== Arabidopsis thaliana IMPDH Inosine-5'-monophosphate dehydrogenase 1 [P47996] ==

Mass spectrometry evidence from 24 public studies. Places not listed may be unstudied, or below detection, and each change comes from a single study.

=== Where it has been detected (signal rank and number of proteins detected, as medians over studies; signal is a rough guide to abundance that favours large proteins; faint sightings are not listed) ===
* cultured cells	#1300 of 3500 (3 studies, 1200 to 1400)
* cell suspension culture	#1500 of 4800 (1 study)
* seedling	#2500 of 5800 (7 studies, 1700 to 4400)
* root	#2700 of 6600 (5 studies, 1400 to 4600)
* mature pollen	#2500 of 3700 (1 study)
* whole plant	#3200 of 4900 (3 studies, 3200 to 3400)
* seed	#4300 of 7800 (1 study)

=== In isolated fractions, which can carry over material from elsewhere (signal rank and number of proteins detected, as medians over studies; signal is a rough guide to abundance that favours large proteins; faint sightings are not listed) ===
* cell suspension culture, soluble fraction	#680 of 6000 (1 study)

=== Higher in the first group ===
* Cvi-0 vs Col-0, imbibed seeds, polysomal fraction, in seeds of Arabidopsis thaliana accession Cvi-0 vs seeds of Arabidopsis thaliana accession Col-0: 2.8× (n=3)
* nitrogen starvation vs control with nitrogen, in atg5 knockout, in Arabidopsis thaliana plants: 2.9× (n=4)
* nitrogen starvation vs control with nitrogen, in atg7 knockout, in Arabidopsis thaliana plants: 4.7× (n=4)
* nitrogen starvation vs control with nitrogen, in atg8 nine-gene mutant, in Arabidopsis thaliana plants: 2.6× (n=4)

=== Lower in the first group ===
* gnat7 knockout vs wild type, in rosette leaves of 7-week-old Arabidopsis thaliana Col-0 plants grown in short days: 4.4× (n=4)